## At2g24580 Probable sarcosine oxidase, Arabidopsis thaliana [Q9SJA7]

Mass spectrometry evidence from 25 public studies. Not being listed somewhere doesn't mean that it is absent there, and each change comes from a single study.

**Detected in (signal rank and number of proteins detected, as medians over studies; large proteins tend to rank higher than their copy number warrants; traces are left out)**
seed	rank 930 of 4600 (2 studies, 470 to 1400)
dry seed	rank 1100 of 2800 (1 study)
leaf	rank 1700 of 3700 (3 studies, 1600 to 2600)
seedling	rank 2300 of 5400 (8 studies, middle half 1200 to 2600)
whole plant	rank 2200 of 4900 (3 studies, 1400 to 6400)
root	rank 2500 of 5700 (6 studies, 1000 to 4800)

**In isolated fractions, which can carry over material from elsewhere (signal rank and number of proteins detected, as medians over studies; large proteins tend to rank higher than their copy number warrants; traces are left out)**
seed, monosomes	rank 680 of 6300 (1 study)
seed, polysomes	rank 760 of 5300 (1 study)

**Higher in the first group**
Cvi-0 vs Col-0, imbibed seeds, monosomal fraction — seeds of Arabidopsis thaliana accession Cvi-0 vs seeds of Arabidopsis thaliana accession Col-0 — 3.9-fold (n=3)
Cvi-0 vs Col-0, imbibed seeds, polysomal fraction — seeds of Arabidopsis thaliana accession Cvi-0 vs seeds of Arabidopsis thaliana accession Col-0 — 2.8-fold (n=3)
carbon starvation vs control with carbon, in atg5 knockout — Arabidopsis thaliana plants — 1.7-fold (n=4)
carbon starvation vs control with carbon, in atg7 knockout — Arabidopsis thaliana plants — 1.6-fold (n=4)
carbon starvation vs control with carbon, in atg8 nine-gene mutant — Arabidopsis thaliana plants — 1.6-fold (n=4)

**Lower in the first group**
48 h vs 26 h after imbibition — seeds of Arabidopsis thaliana Col-0 — 1.9-fold (n=3)
imbibed (48 h) vs freshly harvested seeds, polysomal fraction — seeds of Arabidopsis thaliana accession Col-0 — 6.7-fold (n=3)
150 mM NaCl for 2 days vs untreated, in Col-0 — seedlings of Arabidopsis thaliana Col-0 — 2.2-fold (n=3)
lincomycin vs untreated, in Col-0 — 6-day-old Arabidopsis thaliana Col-0 seedlings — 2.6-fold (n=3)